== Zymomonas mobilis Small ribosomal subunit protein uS3 (rpsC) [Q5NQ59] ==

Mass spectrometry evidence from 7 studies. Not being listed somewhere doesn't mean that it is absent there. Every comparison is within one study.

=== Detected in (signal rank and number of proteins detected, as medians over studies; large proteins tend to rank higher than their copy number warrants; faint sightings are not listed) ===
- cultured cells; rank 27 of 1500 (7 studies, 23 to 49)

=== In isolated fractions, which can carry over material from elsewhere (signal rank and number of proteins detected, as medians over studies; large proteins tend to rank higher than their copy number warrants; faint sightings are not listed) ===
- cultured cells, culture medium; rank 85 of 1200 (1 study)

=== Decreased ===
- cellobiose-adapted growth vs glucose growth [cell pellets of Zymomonas mobilis ZM4 expressing Caulobacter crescentus glycosyl hydrolase GH3]: 1.8× (n=3)
- cellobiose-adapted growth vs glucose growth [extracellular fraction (culture supernatant) of Zymomonas mobilis ZM4 expressing Caulobacter crescentus glycosyl hydrolase GH3]: 1.6× (n=3)